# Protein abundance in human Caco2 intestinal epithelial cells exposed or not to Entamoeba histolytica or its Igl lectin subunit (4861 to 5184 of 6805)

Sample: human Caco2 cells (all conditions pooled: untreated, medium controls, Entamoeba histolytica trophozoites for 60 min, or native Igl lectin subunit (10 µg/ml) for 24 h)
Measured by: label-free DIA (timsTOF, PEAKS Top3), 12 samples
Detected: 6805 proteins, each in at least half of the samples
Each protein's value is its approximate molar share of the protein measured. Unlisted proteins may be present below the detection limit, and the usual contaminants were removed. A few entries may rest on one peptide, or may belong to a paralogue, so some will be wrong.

| Rank | Symbol | Name | Share (ppm) |
| --- | --- | --- | --- |
| 4861 | NUP188 | Nucleoporin NUP188 | 38 |
| 4862 | SPTLC1 | Serine palmitoyltransferase 1 | 38 |
| 4863 | GRB10 | Growth factor receptor-bound protein 10 | 38 |
| 4864 | TMX3 | Protein disulfide-isomerase TMX3 | 38 |
| 4865 | WWC1 | Protein KIBRA | 38 |
| 4866 | METTL1 | tRNA (guanine-N(7)-)-methyltransferase | 38 |
| 4867 | USP36 | Ubiquitin carboxyl-terminal hydrolase 36 | 38 |
| 4868 | GTF2H4 | General transcription factor IIH subunit 4 | 38 |
| 4869 | UFD1 | Ubiquitin recognition factor in ER-associated degradation protein 1 | 38 |
| 4870 | TTC4 | Tetratricopeptide repeat protein 4 | 38 |
| 4871 | VAMP7 | Vesicle-associated membrane protein 7 | 38 |
| 4872 | CCDC97 | Coiled-coil domain-containing protein 97 | 37 |
| 4873 | DDX41 | Probable ATP-dependent RNA helicase DDX41 | 37 |
| 4874 | CD2BP2 | CD2 antigen cytoplasmic tail-binding protein 2 | 37 |
| 4875 | INTS9 | Integrator complex subunit 9 | 37 |
| 4876 | LRP1 | Prolow-density lipoprotein receptor-related protein 1 | 37 |
| 4877 | AP4B1 | AP-4 complex subunit beta-1 | 37 |
| 4878 | TRAPPC1 | Trafficking protein particle complex subunit 1 | 37 |
| 4879 | GAPDHS | Glyceraldehyde-3-phosphate dehydrogenase, testis-specific | 37 |
| 4880 | CEBPB | CCAAT/enhancer-binding protein beta | 37 |
| 4881 | ITGA3 | Integrin alpha-3 | 37 |
| 4882 | PATZ1 | POZ-, AT hook-, and zinc finger-containing protein 1 | 37 |
| 4883 | AKR1C1 | Aldo-keto reductase family 1 member C1 | 37 |
| 4884 | CLN5 | Bis(monoacylglycero)phosphate synthase CLN5 | 37 |
| 4885 | SYN3 | Synapsin-3 | 37 |
| 4886 | VLDLR | Very low-density lipoprotein receptor | 37 |
| 4887 | WDR91 | WD repeat-containing protein 91 | 37 |
| 4888 | TMED3 | Transmembrane emp24 domain-containing protein 3 | 37 |
| 4889 | FGFR1OP2 | FGFR1 oncogene partner 2 | 37 |
| 4890 | CD59 | CD59 glycoprotein | 37 |
| 4891 | ARL5A | ADP-ribosylation factor-like protein 5A | 37 |
| 4892 | PAXX | Protein PAXX | 37 |
| 4893 | USP25 | Ubiquitin carboxyl-terminal hydrolase 25 | 37 |
| 4894 | SMAD4 | Mothers against decapentaplegic homolog 4 | 37 |
| 4895 | UGT1A10 | UDP-glucuronosyltransferase 1A10 | 37 |
| 4896 | UGT1A1 | UDP-glucuronosyltransferase 1A1 | 37 |
| 4897 | UGT1A4 | UDP-glucuronosyltransferase 1A4 | 37 |
| 4898 | UGT1A8 | UDP-glucuronosyltransferase 1A8 | 37 |
| 4899 | UGT1A5 | UDP-glucuronosyltransferase 1A5 | 37 |
| 4900 | UGT1A7 | UDP-glucuronosyltransferase 1A7 | 37 |
| 4901 | UGT1A3 | UDP-glucuronosyltransferase 1A3 | 37 |
| 4902 | UGT1A9 | UDP-glucuronosyltransferase 1A9 | 37 |
| 4903 | STARD9 | StAR-related lipid transfer protein 9 | 37 |
| 4904 | ALAS1 | 5-aminolevulinate synthase, non-specific, mitochondrial | 37 |
| 4905 | WDR76 | WD repeat-containing protein 76 | 37 |
| 4906 | RNF31 | E3 ubiquitin-protein ligase RNF31 | 37 |
| 4907 | PFKFB4 | 6-phosphofructo-2-kinase/fructose-2,6-bisphosphatase 4 | 37 |
| 4908 | NUF2 | Kinetochore protein Nuf2 | 37 |
| 4909 | TBC1D10B | TBC1 domain family member 10B | 37 |
| 4910 | RER1 | Protein RER1 | 37 |
| 4911 | FAIM | Fas apoptotic inhibitory molecule 1 | 37 |
| 4912 | HIP1R | Huntingtin-interacting protein 1-related protein | 37 |
| 4913 | WRAP53 | Telomerase Cajal body protein 1 | 37 |
| 4914 | PHKG2 | Phosphorylase b kinase gamma catalytic chain, liver/testis isoform | 37 |
| 4915 | UBE2T | Ubiquitin-conjugating enzyme E2 T | 37 |
| 4916 | AIFM2 | Ferroptosis suppressor protein 1 | 37 |
| 4917 | SNAP91 | Clathrin coat assembly protein AP180 | 37 |
| 4918 | GRK5 | G protein-coupled receptor kinase 5 | 37 |
| 4919 | PITPNM1 | Membrane-associated phosphatidylinositol transfer protein 1 | 36 |
| 4920 | MKRN2 | E3 ubiquitin-protein ligase makorin-2 | 36 |
| 4921 | MAP2K3 | Dual specificity mitogen-activated protein kinase kinase 3 | 36 |
| 4922 | ZNF579 | Zinc finger protein 579 | 36 |
| 4923 | MTO1 | 5-taurinomethyluridine-[tRNA] synthase subunit MTO1, mitochondrial | 36 |
| 4924 | SIRPB1 | Signal-regulatory protein beta-1 isoform 3 | 36 |
| 4925 | SIRPA | Tyrosine-protein phosphatase non-receptor type substrate 1 | 36 |
| 4926 | LDB1 | LIM domain-binding protein 1 | 36 |
| 4927 | ERO1B | ERO1-like protein beta | 36 |
| 4928 | DDRGK1 | DDRGK domain-containing protein 1 | 36 |
| 4929 | POLR3D | DNA-directed RNA polymerase III subunit RPC4 | 36 |
| 4930 | SMPD4 | Sphingomyelin phosphodiesterase 4 | 36 |
| 4931 | POU2F1 | POU domain, class 2, transcription factor 1 | 36 |
| 4932 | SSX2IP | Afadin- and alpha-actinin-binding protein | 36 |
| 4933 | SMAD2 | Mothers against decapentaplegic homolog 2 | 36 |
| 4934 | SREBF1 | Sterol regulatory element-binding protein 1 | 36 |
| 4935 | SOS1 | Son of sevenless homolog 1 | 36 |
| 4936 | RAB42 | Ras-related protein Rab-42 | 36 |
| 4937 | KIF22 | Kinesin-like protein KIF22 | 36 |
| 4938 | SDCCAG8 | Serologically defined colon cancer antigen 8 | 36 |
| 4939 | NIBAN2 | Protein Niban 2 | 36 |
| 4940 | MMP12 | Macrophage metalloelastase | 36 |
| 4941 | PMF1 | Polyamine-modulated factor 1 | 36 |
| 4942 | MRPS28 | Small ribosomal subunit protein bS1m | 36 |
| 4943 | SGO1 | Shugoshin 1 | 36 |
| 4944 | ATP13A4 | Probable cation-transporting ATPase 13A4 | 36 |
| 4945 | SMNDC1 | Survival of motor neuron-related-splicing factor 30 | 36 |
| 4946 | EGFR | Epidermal growth factor receptor | 36 |
| 4947 | PALS2 | Protein PALS2 | 36 |
| 4948 | CTTNBP2NL | CTTNBP2 N-terminal-like protein | 36 |
| 4949 | ERBB3 | Receptor tyrosine-protein kinase erbB-3 | 36 |
| 4950 | PPM1F | Protein phosphatase 1F | 36 |
| 4951 | LAMP2 | Lysosome-associated membrane glycoprotein 2 | 36 |
| 4952 | GUF1 | Translation factor GUF1, mitochondrial | 36 |
| 4953 | AP3B2 | AP-3 complex subunit beta-2 | 36 |
| 4954 | TSC22D2 | TSC22 domain family protein 2 | 36 |
| 4955 | CHD1 | Chromodomain-helicase-DNA-binding protein 1 | 36 |
| 4956 | MRPS21 | Small ribosomal subunit protein bS21m | 36 |
| 4957 | FIBP | Acidic fibroblast growth factor intracellular-binding protein | 36 |
| 4958 | HECTD3 | E3 ubiquitin-protein ligase HECTD3 | 36 |
| 4959 | LPCAT3 | Lysophospholipid acyltransferase 5 | 36 |
| 4960 | RRS1 | Ribosome biogenesis regulatory protein homolog | 36 |
| 4961 | ZNF703 | Zinc finger protein 703 | 36 |
| 4962 | SETMAR | Histone-lysine N-methyltransferase SETMAR | 36 |
| 4963 | TRAF3 | TNF receptor-associated factor 3 | 36 |
| 4964 | GK3 | Glycerol kinase 3 | 36 |
| 4965 | C1orf174 | UPF0688 protein C1orf174 | 36 |
| 4966 | ISCA2 | Iron-sulfur cluster assembly 2 homolog, mitochondrial | 36 |
| 4967 | GGA2 | ADP-ribosylation factor-binding protein GGA2 | 36 |
| 4968 | AFTPH | Aftiphilin | 36 |
| 4969 | VIRMA | Protein virilizer homolog | 36 |
| 4970 | GMFG | Glia maturation factor gamma | 35 |
| 4971 | NME7 | Nucleoside diphosphate kinase homolog 7 | 35 |
| 4972 | MED18 | Mediator of RNA polymerase II transcription subunit 18 | 35 |
| 4973 | TRNAU1AP | tRNA selenocysteine 1-associated protein 1 | 35 |
| 4974 | NR2C2AP | Nuclear receptor 2C2-associated protein | 35 |
| 4975 | SLC38A1 | Sodium-coupled neutral amino acid symporter 1 | 35 |
| 4976 | MUC5AC | Mucin-5AC | 35 |
| 4977 | PRR12 | Proline-rich protein 12 | 35 |
| 4978 | DGKD | Diacylglycerol kinase delta | 35 |
| 4979 | CWF19L2 | CWF19-like protein 2 | 35 |
| 4980 | TRIM32 | E3 ubiquitin-protein ligase TRIM32 | 35 |
| 4981 | PQBP1 | Polyglutamine-binding protein 1 | 35 |
| 4982 | GFER | FAD-linked sulfhydryl oxidase ALR | 35 |
| 4983 | AKR1C4 | Aldo-keto reductase family 1 member C4 | 35 |
| 4984 | MORF4L1 | Mortality factor 4-like protein 1 | 35 |
| 4985 | ARHGEF28 | Rho guanine nucleotide exchange factor 28 | 35 |
| 4986 | WDFY3 | WD repeat and FYVE domain-containing protein 3 | 35 |
| 4987 | CASP4 | Caspase-4 | 35 |
| 4988 | CLIC6 | Chloride intracellular channel protein 6 | 35 |
| 4989 | TOX4 | TOX high mobility group box family member 4 | 35 |
| 4990 | CAMKK1 | Calcium/calmodulin-dependent protein kinase kinase 1 | 35 |
| 4991 | RSU1 | Ras suppressor protein 1 | 35 |
| 4992 | PIK3C2B | Phosphatidylinositol 4-phosphate 3-kinase C2 domain-containing subunit beta | 35 |
| 4993 | STXBP3 | Syntaxin-binding protein 3 | 35 |
| 4994 | ANXA9 | Annexin A9 | 35 |
| 4995 | MVK | Mevalonate kinase | 35 |
| 4996 | ATG4B | Cysteine protease ATG4B | 35 |
| 4997 | PABPC4L | Polyadenylate-binding protein 4-like | 35 |
| 4998 | NCKIPSD | NCK-interacting protein with SH3 domain | 35 |
| 4999 | CPLX4 | Complexin-4 | 35 |
| 5000 | KCTD15 | BTB/POZ domain-containing protein KCTD15 | 35 |
| 5001 | NUDT2 | Bis(5'-nucleosyl)-tetraphosphatase [asymmetrical] | 35 |
| 5002 | MAGI1 | Membrane-associated guanylate kinase, WW and PDZ domain-containing protein 1 | 35 |
| 5003 | TSR2 | Pre-rRNA-processing protein TSR2 homolog | 35 |
| 5004 | TLR6 | Toll-like receptor 6 | 35 |
| 5005 | DYNLL1 | Dynein light chain 1, cytoplasmic | 35 |
| 5006 | LYPD3 | Ly6/PLAUR domain-containing protein 3 | 35 |
| 5007 | MRTFA | Myocardin-related transcription factor A | 35 |
| 5008 | ATP5PD | ATP synthase peripheral stalk subunit d, mitochondrial | 35 |
| 5009 | FIGNL1 | Fidgetin-like protein 1 | 35 |
| 5010 | POLR3F | DNA-directed RNA polymerase III subunit RPC6 | 35 |
| 5011 | PROS1 | Vitamin K-dependent protein S | 35 |
| 5012 | RAMAC | RNA guanine-N7 methyltransferase activating subunit | 35 |
| 5013 | MUC13 | Mucin-13 | 35 |
| 5014 | CHSY1 | Chondroitin sulfate synthase 1 | 35 |
| 5015 | PGK2 | Phosphoglycerate kinase 2 | 35 |
| 5016 | YY1AP1 | YY1-associated protein 1 | 35 |
| 5017 | CYC1 | Cytochrome c1, heme protein, mitochondrial | 35 |
| 5018 | MRPL1 | Large ribosomal subunit protein uL1m | 35 |
| 5019 | ARL6IP1 | ADP-ribosylation factor-like protein 6-interacting protein 1 | 35 |
| 5020 | VCAN | Versican core protein | 35 |
| 5021 | MCRIP1 | Mapk-regulated corepressor-interacting protein 1 | 35 |
| 5022 | LACTB | Serine beta-lactamase-like protein LACTB, mitochondrial | 35 |
| 5023 | GTF2H1 | General transcription factor IIH subunit 1 | 34 |
| 5024 | CEP57 | Centrosomal protein of 57 kDa | 34 |
| 5025 | BCL7C | B-cell CLL/lymphoma 7 protein family member C | 34 |
| 5026 | RNF220 | E3 ubiquitin-protein ligase RNF220 | 34 |
| 5027 | NAA16 | N-alpha-acetyltransferase 16, NatA auxiliary subunit | 34 |
| 5028 | PPP1R18 | Phostensin | 34 |
| 5029 | MYL10 | Myosin regulatory light chain 10 | 34 |
| 5030 | DAXX | Death domain-associated protein 6 | 34 |
| 5031 | SLC35A4 | SLC35A4 upstream open reading frame protein | 34 |
| 5032 | WDR19 | WD repeat-containing protein 19 | 34 |
| 5033 | SLC25A19 | Mitochondrial thiamine pyrophosphate carrier | 34 |
| 5034 | HSD3B7 | 3 beta-hydroxysteroid dehydrogenase type 7 | 34 |
| 5035 | ICAM1 | Intercellular adhesion molecule 1 | 34 |
| 5036 | FAM118A | Protein FAM118A | 34 |
| 5037 | CMC4 | Cx9C motif-containing protein 4 | 34 |
| 5038 | WDR89 | WD repeat-containing protein 89 | 34 |
| 5039 | EBP | 3-beta-hydroxysteroid-Delta(8),Delta(7)-isomerase | 34 |
| 5040 | ZNF451 | E3 SUMO-protein ligase ZNF451 | 34 |
| 5041 | REEP5 | Receptor expression-enhancing protein 5 | 34 |
| 5042 | ENDOD1 | Endonuclease domain-containing 1 protein | 34 |
| 5043 | MYO7A | Unconventional myosin-VIIa | 34 |
| 5044 | TXNL4B | Thioredoxin-like protein 4B | 34 |
| 5045 | RAP1GAP | Rap1 GTPase-activating protein 1 | 34 |
| 5046 | VPS45 | Vacuolar protein sorting-associated protein 45 | 34 |
| 5047 | MORC3 | MORC family CW-type zinc finger protein 3 | 34 |
| 5048 | APOE | Apolipoprotein E | 34 |
| 5049 | NAT1 | Arylamine N-acetyltransferase 1 | 34 |
| 5050 | MAST4 | Microtubule-associated serine/threonine-protein kinase 4 | 34 |
| 5051 | CCDC120 | Coiled-coil domain-containing protein 120 | 34 |
| 5052 | JMJD4 | 2-oxoglutarate and iron-dependent oxygenase JMJD4 | 34 |
| 5053 | SNX3 | Sorting nexin-3 | 34 |
| 5054 | PURB | Transcriptional regulator protein Pur-beta | 34 |
| 5055 | MAP3K21 | Mitogen-activated protein kinase kinase kinase 21 | 34 |
| 5056 | CCNL2 | Cyclin-L2 | 34 |
| 5057 | RNF2 | E3 ubiquitin-protein ligase RING2 | 34 |
| 5058 | RTCA | RNA 3'-terminal phosphate cyclase | 34 |
| 5059 | NUP35 | Nucleoporin NUP35 | 34 |
| 5060 | F8A1 | 40-kDa huntingtin-associated protein | 34 |
| 5061 | NCSTN | Nicastrin | 34 |
| 5062 | SRPRA | Signal recognition particle receptor subunit alpha | 34 |
| 5063 | SLC43A1 | Large neutral amino acids transporter small subunit 3 | 34 |
| 5064 | SLC25A23 | Mitochondrial adenyl nucleotide antiporter SLC25A23 | 34 |
| 5065 | TUBE1 | Tubulin epsilon chain | 34 |
| 5066 | CCDC50 | Coiled-coil domain-containing protein 50 | 34 |
| 5067 | GGA1 | ADP-ribosylation factor-binding protein GGA1 | 34 |
| 5068 | TOR3A | Torsin-3A | 34 |
| 5069 | SRGAP2C | SLIT-ROBO Rho GTPase-activating protein 2C | 34 |
| 5070 | SRGAP2B | SLIT-ROBO Rho GTPase-activating protein 2B | 34 |
| 5071 | TMOD2 | Tropomodulin-2 | 34 |
| 5072 | PEAK1 | Inactive tyrosine-protein kinase PEAK1 | 33 |
| 5073 | RBM4B | RNA-binding protein 4B | 33 |
| 5074 | OTUD5 | OTU domain-containing protein 5 | 33 |
| 5075 | PLCB1 | 1-phosphatidylinositol 4,5-bisphosphate phosphodiesterase beta-1 | 33 |
| 5076 | EVI5 | Ecotropic viral integration site 5 protein homolog | 33 |
| 5077 | CHAF1B | Chromatin assembly factor 1 subunit B | 33 |
| 5078 | GOLGA5 | Golgin subfamily A member 5 | 33 |
| 5079 | URB2 | Unhealthy ribosome biogenesis protein 2 homolog | 33 |
| 5080 | THAP11 | THAP domain-containing protein 11 | 33 |
| 5081 | CEP350 | Centrosome-associated protein 350 | 33 |
| 5082 | YPEL5 | Protein yippee-like 5 | 33 |
| 5083 | IMPACT | Protein IMPACT | 33 |
| 5084 | DRAP1 | Dr1-associated corepressor | 33 |
| 5085 | NDUFA2 | NADH dehydrogenase [ubiquinone] 1 alpha subcomplex subunit 2 | 33 |
| 5086 | AKAP10 | A-kinase anchor protein 10, mitochondrial | 33 |
| 5087 | LAMTOR1 | Ragulator complex protein LAMTOR1 | 33 |
| 5088 | TPT1P8 | Putative translationally-controlled tumor protein-like protein TPT1P8 | 33 |
| 5089 | HPS6 | BLOC-2 complex member HPS6 | 33 |
| 5090 | GPS2 | G protein pathway suppressor 2 | 33 |
| 5091 | ACOX3 | Peroxisomal acyl-coenzyme A oxidase 3 | 33 |
| 5092 | SNRPC | U1 small nuclear ribonucleoprotein C | 33 |
| 5093 | SRSF5 | Serine/arginine-rich splicing factor 5 | 33 |
| 5094 | IQSEC1 | IQ motif and SEC7 domain-containing protein 1 | 33 |
| 5095 | ADGRE5 | Adhesion G protein-coupled receptor E5 | 33 |
| 5096 | TOR1AIP2 | Torsin-1A-interacting protein 2 | 33 |
| 5097 | ARSL | Arylsulfatase L | 33 |
| 5098 | SH2D2A | SH2 domain-containing protein 2A | 33 |
| 5099 | FAU | Ubiquitin-like FUBI-ribosomal protein eS30 fusion protein | 33 |
| 5100 | DHCR24 | Delta(24)-sterol reductase | 33 |
| 5101 | GNAO1 | Guanine nucleotide-binding protein G(o) subunit alpha | 33 |
| 5102 | FOXO3 | Forkhead box protein O3 | 33 |
| 5103 | MROH1 | Maestro heat-like repeat-containing protein family member 1 | 33 |
| 5104 | MIB2 | E3 ubiquitin-protein ligase MIB2 | 33 |
| 5105 | SNIP1 | Smad nuclear-interacting protein 1 | 33 |
| 5106 | DOT1L | Histone-lysine N-methyltransferase, H3 lysine-79 specific | 33 |
| 5107 | SUPT4H1 | Transcription elongation factor SPT4 | 33 |
| 5108 | TAGLN3 | Transgelin-3 | 33 |
| 5109 | HSPA13 | Heat shock 70 kDa protein 13 | 33 |
| 5110 | SP1 | Transcription factor Sp1 | 33 |
| 5111 | ACTR5 | Actin-related protein 5 | 33 |
| 5112 | SMAD5 | Mothers against decapentaplegic homolog 5 | 32 |
| 5113 | UHRF2 | E3 ubiquitin-protein ligase UHRF2 | 32 |
| 5114 | BMS1 | Ribosome biogenesis protein BMS1 homolog | 32 |
| 5115 | MRPL55 | Large ribosomal subunit protein mL55 | 32 |
| 5116 | BRD7 | Bromodomain-containing protein 7 | 32 |
| 5117 | MTRR | Methionine synthase reductase | 32 |
| 5118 | ITFG2 | KICSTOR complex protein ITFG2 | 32 |
| 5119 | A8MVJ9 | Putative histone PARylation factor 1-like | 32 |
| 5120 | MRPS14 | Small ribosomal subunit protein uS14m | 32 |
| 5121 | SURF6 | Surfeit locus protein 6 | 32 |
| 5122 | ATP5F1E | ATP synthase F(1) complex subunit epsilon, mitochondrial | 32 |
| 5123 | ATP5F1EP2 | ATP synthase subunit epsilon-like protein, mitochondrial | 32 |
| 5124 | SZRD1 | SUZ RNA-binding domain-containing | 32 |
| 5125 | NOP10 | H/ACA ribonucleoprotein complex subunit 3 | 32 |
| 5126 | EMC8 | ER membrane protein complex subunit 8 | 32 |
| 5127 | WDTC1 | WD and tetratricopeptide repeats protein 1 | 32 |
| 5128 | CDC26 | Anaphase-promoting complex subunit CDC26 | 32 |
| 5129 | ECT2 | Protein ECT2 | 32 |
| 5130 | PDE6B | Rod cGMP-specific 3',5'-cyclic phosphodiesterase subunit beta | 32 |
| 5131 | PIEZO1 | Piezo-type mechanosensitive ion channel component 1 | 32 |
| 5132 | DPY30 | Protein dpy-30 homolog | 32 |
| 5133 | FIG4 | Polyphosphoinositide phosphatase | 32 |
| 5134 | KIDINS220 | Kinase D-interacting substrate of 220 kDa | 32 |
| 5135 | TFAP2A | Transcription factor AP-2-alpha | 32 |
| 5136 | FBH1 | F-box DNA helicase 1 | 32 |
| 5137 | OBSL1 | Obscurin-like protein 1 | 32 |
| 5138 | TXLNG | Gamma-taxilin | 32 |
| 5139 | ROBO1 | Roundabout homolog 1 | 32 |
| 5140 | ARHGEF26 | Rho guanine nucleotide exchange factor 26 | 32 |
| 5141 | EEFSEC | Selenocysteine-specific elongation factor | 32 |
| 5142 | MAP3K10 | Mitogen-activated protein kinase kinase kinase 10 | 32 |
| 5143 | SALL3 | Sal-like protein 3 | 32 |
| 5144 | MTMR10 | Myotubularin-related protein 10 | 32 |
| 5145 | ETNK1 | Ethanolamine kinase 1 | 32 |
| 5146 | NFIC | Nuclear factor 1 C-type | 32 |
| 5147 | R3HCC1L | Coiled-coil domain-containing protein R3HCC1L | 32 |
| 5148 | ABHD16A | Phosphatidylserine lipase ABHD16A | 32 |
| 5149 | RASSF3 | Ras association domain-containing protein 3 | 32 |
| 5150 | FUCA1 | Tissue alpha-L-fucosidase | 31 |
| 5151 | SLC7A5 | Large neutral amino acids transporter small subunit 1 | 31 |
| 5152 | MED6 | Mediator of RNA polymerase II transcription subunit 6 | 31 |
| 5153 | MAPKAPK3 | MAP kinase-activated protein kinase 3 | 31 |
| 5154 | PCDHGC5 | Protocadherin gamma-C5 | 31 |
| 5155 | CHID1 | Chitinase domain-containing protein 1 | 31 |
| 5156 | PLXNA1 | Plexin-A1 | 31 |
| 5157 | DHFR2 | Dihydrofolate reductase 2, mitochondrial | 31 |
| 5158 | GTF2B | Transcription initiation factor IIB | 31 |
| 5159 | MEAK7 | MTOR-associated protein MEAK7 | 31 |
| 5160 | NIN | Ninein | 31 |
| 5161 | ATN1 | Atrophin-1 | 31 |
| 5162 | GCFC2 | Intron Large complex component GCFC2 | 31 |
| 5163 | MGST3 | Glutathione S-transferase 3, mitochondrial | 31 |
| 5164 | RARS2 | Probable arginine--tRNA ligase, mitochondrial | 31 |
| 5165 | PRKAR1B | cAMP-dependent protein kinase type I-beta regulatory subunit | 31 |
| 5166 | PKMYT1 | Membrane-associated tyrosine- and threonine-specific cdc2-inhibitory kinase | 31 |
| 5167 | SLC25A6 | ADP/ATP translocase 3 | 31 |
| 5168 | OSBPL5 | Oxysterol-binding protein-related protein 5 | 31 |
| 5169 | PPP1R12C | Protein phosphatase 1 regulatory subunit 12C | 31 |
| 5170 | RACGAP1 | Rac GTPase-activating protein 1 | 31 |
| 5171 | PDLIM2 | PDZ and LIM domain protein 2 | 31 |
| 5172 | SRXN1 | Sulfiredoxin-1 | 31 |
| 5173 | NSRP1 | Nuclear speckle splicing regulatory protein 1 | 31 |
| 5174 | PGM5 | Phosphoglucomutase-like protein 5 | 31 |
| 5175 | POU2F3 | POU domain, class 2, transcription factor 3 | 31 |
| 5176 | CREBZF | CREB/ATF bZIP transcription factor | 31 |
| 5177 | ARHGAP32 | Rho GTPase-activating protein 32 | 31 |
| 5178 | SNAPIN | SNARE-associated protein Snapin | 31 |
| 5179 | USP11 | Ubiquitin carboxyl-terminal hydrolase 11 | 31 |
| 5180 | SCRN3 | Secernin-3 | 31 |
| 5181 | GPRC5C | G-protein coupled receptor family C group 5 member C | 31 |
| 5182 | ISG20 | Interferon-stimulated gene 20 kDa protein | 31 |
| 5183 | SSR4 | Translocon-associated protein subunit delta | 31 |
| 5184 | GIT1 | ARF GTPase-activating protein GIT1 | 31 |